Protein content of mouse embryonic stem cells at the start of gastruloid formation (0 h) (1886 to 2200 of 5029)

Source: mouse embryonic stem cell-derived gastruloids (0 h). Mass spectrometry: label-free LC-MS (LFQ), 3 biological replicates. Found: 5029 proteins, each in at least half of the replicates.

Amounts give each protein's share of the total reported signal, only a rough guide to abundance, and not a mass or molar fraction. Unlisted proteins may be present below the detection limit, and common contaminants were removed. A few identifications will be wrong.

| Gene | Share (ppm) | Found in |
| --- | --- | --- |
| Ttn | 58 | 3/3 |
| Ap1m1 | 58 | 3/3 |
| Kif22 | 58 | 3/3 |
| Racgap1 | 58 | 3/3 |
| Igbp1 | 58 | 3/3 |
| Ndc1 | 58 | 3/3 |
| Guk1 | 58 | 3/3 |
| Luc7l2 | 58 | 3/3 |
| Mrps30 | 58 | 3/3 |
| Hdgfl2 | 58 | 3/3 |
| Lypla2 | 58 | 3/3 |
| Pygb | 57 | 3/3 |
| Pdcd2 | 57 | 3/3 |
| Chd1 | 57 | 3/3 |
| Sec24a | 57 | 3/3 |
| Emd | 57 | 3/3 |
| Faf2 | 57 | 3/3 |
| Emc8 | 57 | 3/3 |
| Pdcl3 | 57 | 3/3 |
| Yme1l1 | 57 | 3/3 |
| Git1 | 57 | 3/3 |
| Tefm | 57 | 3/3 |
| Eps15l1 | 57 | 3/3 |
| Akr7a2 | 57 | 3/3 |
| Ptpn2 | 57 | 3/3 |
| Lsg1 | 56 | 3/3 |
| Wnk1 | 56 | 3/3 |
| Snap23 | 56 | 3/3 |
| Dhcr24 | 56 | 3/3 |
| Ppp1cc | 56 | 3/3 |
| Pals2 | 56 | 3/3 |
| Ermp1 | 56 | 3/3 |
| Ints4 | 56 | 3/3 |
| Mrps5 | 56 | 3/3 |
| Wdr76 | 56 | 3/3 |
| Uqcr10 | 56 | 3/3 |
| Tbl1x | 56 | 3/3 |
| Itpk1 | 56 | 3/3 |
| Sdad1 | 56 | 3/3 |
| Cand2 | 56 | 3/3 |
| Vta1 | 56 | 3/3 |
| Crmp1 | 56 | 3/3 |
| Gcdh | 56 | 3/3 |
| Dars2 | 56 | 3/3 |
| Cnot2 | 56 | 3/3 |
| Golga2 | 55 | 3/3 |
| Atp6v1g1 | 55 | 3/3 |
| Frg1 | 55 | 3/3 |
| Dhx33 | 55 | 3/3 |
| Rai14 | 55 | 3/3 |
| Ndufa12 | 55 | 3/3 |
| Rbm34 | 55 | 3/3 |
| Btf3l4 | 55 | 3/3 |
| Psrc1 | 55 | 3/3 |
| Hnrnph2 | 55 | 3/3 |
| Atp6v0d1 | 55 | 3/3 |
| Zfp980 | 55 | 3/3 |
| Tmed7 | 55 | 3/3 |
| Gmfb | 55 | 3/3 |
| Gcc2 | 55 | 3/3 |
| Acsl1 | 55 | 3/3 |
| Slc12a7 | 55 | 3/3 |
| Mdc1 | 55 | 3/3 |
| Rabggta | 55 | 3/3 |
| Zcchc8 | 55 | 3/3 |
| Ppa2 | 55 | 3/3 |
| Ubr2 | 55 | 3/3 |
| Mocs3 | 55 | 3/3 |
| Ctcf | 54 | 3/3 |
| Dpysl3 | 54 | 3/3 |
| Psmd9 | 54 | 3/3 |
| Mapk14 | 54 | 3/3 |
| Cdc16 | 54 | 3/3 |
| Mtx1 | 54 | 3/3 |
| Golt1b | 54 | 3/3 |
| Nop10 | 54 | 3/3 |
| Tars2 | 54 | 3/3 |
| Skt | 54 | 3/3 |
| Ints9 | 54 | 3/3 |
| Cwc22 | 54 | 3/3 |
| Myl12a | 54 | 3/3 |
| Ndufab1 | 54 | 3/3 |
| Hmgcl | 54 | 3/3 |
| Mfap1b/Mfap1a | 54 | 3/3 |
| Yes1 | 54 | 3/3 |
| Cotl1 | 53 | 3/3 |
| Rps4l | 53 | 3/3 |
| Usp47 | 53 | 3/3 |
| Wbp2 | 53 | 3/3 |
| Chchd2 | 53 | 3/3 |
| Ssu72 | 53 | 3/3 |
| Mrps23 | 53 | 3/3 |
| Cwc27 | 53 | 3/3 |
| Gbf1 | 53 | 3/3 |
| Tacc3 | 53 | 3/3 |
| Ctdp1 | 53 | 3/3 |
| Mycbp | 53 | 3/3 |
| Grsf1 | 53 | 3/3 |
| Alpl | 53 | 3/3 |
| Ubl4a | 53 | 3/3 |
| Otud4 | 53 | 3/3 |
| Kif20a | 53 | 3/3 |
| Ddx50 | 53 | 3/3 |
| Gnl3l | 53 | 3/3 |
| Myo1e | 52 | 3/3 |
| Cep55 | 52 | 3/3 |
| Dhx8 | 52 | 3/3 |
| Armc6 | 52 | 3/3 |
| Kit | 52 | 3/3 |
| Herc2 | 52 | 3/3 |
| Gins4 | 52 | 3/3 |
| Sqstm1 | 52 | 3/3 |
| Dhcr7 | 52 | 3/3 |
| Dcaf1 | 52 | 3/3 |
| Enoph1 | 52 | 3/3 |
| Hsd17b11 | 52 | 3/3 |
| Zwilch | 52 | 3/3 |
| Kif15 | 52 | 3/3 |
| Cyp51a1 | 52 | 3/3 |
| Srprb | 52 | 3/3 |
| Mcts2 | 52 | 3/3 |
| Ncln | 52 | 3/3 |
| Sirt1 | 52 | 3/3 |
| Trmt2a | 52 | 3/3 |
| Leo1 | 52 | 3/3 |
| Atox1 | 52 | 3/3 |
| Spc24 | 52 | 3/3 |
| Med1 | 51 | 3/3 |
| Ppp4r2 | 51 | 3/3 |
| Cdca8 | 51 | 3/3 |
| Parp2 | 51 | 3/3 |
| Tmod3 | 51 | 3/3 |
| Snx27 | 51 | 3/3 |
| Nt5c3b | 51 | 3/3 |
| Sacm1l | 51 | 3/3 |
| Trmt6 | 51 | 3/3 |
| Tsnax | 51 | 3/3 |
| Slc4a7 | 51 | 3/3 |
| Supv3l1 | 51 | 3/3 |
| Esyt1 | 51 | 3/3 |
| Mrps7 | 51 | 3/3 |
| Atp2b1 | 51 | 3/3 |
| Kif4 | 51 | 3/3 |
| Pgam5 | 51 | 3/3 |
| Cnot3 | 51 | 3/3 |
| Wdr33 | 51 | 3/3 |
| Mad1l1 | 51 | 3/3 |
| Pitpna | 51 | 3/3 |
| Polr2g | 51 | 3/3 |
| Sec16a | 50 | 3/3 |
| Denr | 50 | 3/3 |
| Ivns1abp | 50 | 3/3 |
| Ppm1f | 50 | 3/3 |
| Cnpy3 | 50 | 3/3 |
| Cip2a | 50 | 3/3 |
| Llgl2 | 50 | 3/3 |
| Gpx4 | 50 | 3/3 |
| Ppp1r10 | 50 | 3/3 |
| Morc2a | 50 | 3/3 |
| Msto1 | 50 | 3/3 |
| Pfkm | 49 | 3/3 |
| Capg | 49 | 3/3 |
| Ep300 | 49 | 3/3 |
| Dera | 49 | 3/3 |
| Ccdc47 | 49 | 3/3 |
| Mrpl13 | 49 | 3/3 |
| Rtn3 | 49 | 3/3 |
| Sfr1 | 49 | 3/3 |
| Nedd4l | 49 | 3/3 |
| Nup58 | 49 | 3/3 |
| Eif4e2 | 49 | 3/3 |
| Pkp4 | 49 | 3/3 |
| Slc29a1 | 49 | 3/3 |
| Pin4 | 49 | 3/3 |
| Llgl1 | 49 | 3/3 |
| Arhgef1 | 49 | 3/3 |
| Ciao1 | 49 | 3/3 |
| Ctps2 | 49 | 3/3 |
| Acot1 | 49 | 3/3 |
| Hmces | 49 | 3/3 |
| Armc1 | 49 | 3/3 |
| Ckap2 | 49 | 3/3 |
| Mrpl39 | 49 | 3/3 |
| Tubg1/Tubg2 | 49 | 3/3 |
| Atxn2 | 49 | 3/3 |
| Garre1 | 48 | 3/3 |
| Paxbp1 | 48 | 3/3 |
| Cpt2 | 48 | 3/3 |
| Lsm14a | 48 | 3/3 |
| Slc7a5 | 48 | 3/3 |
| Pdlim5 | 48 | 3/3 |
| Ndufa8 | 48 | 3/3 |
| Rnf213 | 48 | 3/3 |
| Zmynd8 | 48 | 3/3 |
| Uck2 | 48 | 3/3 |
| Prkci | 48 | 3/3 |
| Creld2 | 48 | 3/3 |
| Ugp2 | 48 | 3/3 |
| Nucks1 | 48 | 3/3 |
| Ddx41 | 48 | 3/3 |
| Rnpep | 48 | 3/3 |
| Tfip11 | 48 | 3/3 |
| Dnajc10 | 48 | 3/3 |
| Rdh11 | 48 | 3/3 |
| Hnrnph3 | 48 | 3/3 |
| Cwc15 | 48 | 3/3 |
| Kif13b | 48 | 3/3 |
| Dhodh | 47 | 3/3 |
| Rnf114 | 47 | 3/3 |
| Pafah1b2 | 47 | 3/3 |
| Dlgap5 | 47 | 3/3 |
| Apobec3 | 47 | 3/3 |
| Plcg1 | 47 | 3/3 |
| Imp4 | 47 | 3/3 |
| Iqgap2 | 47 | 3/3 |
| Pura | 47 | 3/3 |
| Rbm12b2/Rbm12b1 | 47 | 3/3 |
| Hdac4 | 47 | 3/3 |
| Basp1 | 47 | 3/3 |
| Spryd4 | 47 | 3/3 |
| H1-0 | 47 | 3/3 |
| Kpna1 | 47 | 3/3 |
| Tpm1 | 47 | 3/3 |
| Hibch | 47 | 3/3 |
| Aurka | 47 | 3/3 |
| Cdk9 | 47 | 3/3 |
| Krt8 | 47 | 3/3 |
| Dnajb1 | 47 | 3/3 |
| Orc4 | 47 | 3/3 |
| Exosc5 | 47 | 3/3 |
| Zranb2 | 47 | 3/3 |
| Arf6 | 47 | 3/3 |
| Cltb | 47 | 3/3 |
| AU018091 | 47 | 3/3 |
| Ube3c | 47 | 3/3 |
| Tmem214 | 46 | 3/3 |
| Pfdn4 | 46 | 3/3 |
| Clpb | 46 | 3/3 |
| Taco1 | 46 | 3/3 |
| Ndufa13 | 46 | 3/3 |
| Kras | 46 | 3/3 |
| Yap1 | 46 | 3/3 |
| Hgs | 46 | 3/3 |
| Lsm3 | 46 | 2/3 |
| Taf7 | 46 | 3/3 |
| Fdft1 | 46 | 3/3 |
| Pmm1 | 46 | 3/3 |
| Ppig | 46 | 3/3 |
| Coasy | 46 | 3/3 |
| Edc3 | 46 | 3/3 |
| Dad1 | 46 | 3/3 |
| Ndufs8 | 46 | 3/3 |
| Otud6b | 46 | 3/3 |
| Dnaaf10 | 46 | 3/3 |
| Dhtkd1 | 46 | 3/3 |
| Orc2 | 45 | 3/3 |
| Phax | 45 | 3/3 |
| Mccc2 | 45 | 3/3 |
| Parg | 45 | 3/3 |
| Ctsb | 45 | 3/3 |
| Pcyt2 | 45 | 3/3 |
| Txnip | 45 | 3/3 |
| Ddi2 | 45 | 3/3 |
| Zc3h14 | 45 | 3/3 |
| Tm9sf2 | 45 | 3/3 |
| Mrps34 | 45 | 3/3 |
| Aldh6a1 | 45 | 3/3 |
| Sltm | 45 | 3/3 |
| Llph | 45 | 3/3 |
| Naa30 | 45 | 3/3 |
| Anapc7 | 45 | 3/3 |
| Ccdc43 | 45 | 3/3 |
| Atl3 | 45 | 3/3 |
| Exosc4 | 45 | 3/3 |
| Gsto1 | 45 | 3/3 |
| Sord | 45 | 3/3 |
| Ppp1r2 | 45 | 3/3 |
| Swap70 | 45 | 3/3 |
| Ubqln2 | 45 | 3/3 |
| Impdh1 | 44 | 3/3 |
| Plod2 | 44 | 3/3 |
| Vwa5a | 44 | 3/3 |
| Rbm22 | 44 | 3/3 |
| Srp14 | 44 | 3/3 |
| Gna11 | 44 | 3/3 |
| Nnt | 44 | 3/3 |
| Rbm15 | 44 | 3/3 |
| Plod1 | 44 | 3/3 |
| Rab5a | 44 | 3/3 |
| Rptor | 44 | 3/3 |
| Fam169a | 44 | 3/3 |
| Col18a1 | 44 | 3/3 |
| Ddx49 | 44 | 3/3 |
| Wdr11 | 44 | 3/3 |
| Atp5f1e | 44 | 2/3 |
| Echdc2 | 44 | 3/3 |
| Ufc1 | 44 | 3/3 |
| Dynlrb1 | 44 | 3/3 |
| Zwint | 44 | 3/3 |
| Fhl1 | 44 | 3/3 |
| Mrpl40 | 44 | 3/3 |
| Tbl2 | 43 | 3/3 |
| Pycr3 | 43 | 3/3 |
| Tpm4 | 43 | 3/3 |
| Mrpl19 | 43 | 3/3 |
| Cops7a | 43 | 3/3 |
| Kri1 | 43 | 3/3 |
| Pdxk | 43 | 3/3 |
| Stub1 | 43 | 3/3 |
| Mapk3 | 43 | 3/3 |
| Acy1 | 43 | 3/3 |
| Zmym4 | 43 | 3/3 |
| Rbx1 | 43 | 3/3 |
| Ptpn1 | 43 | 3/3 |
| Pecam1 | 43 | 3/3 |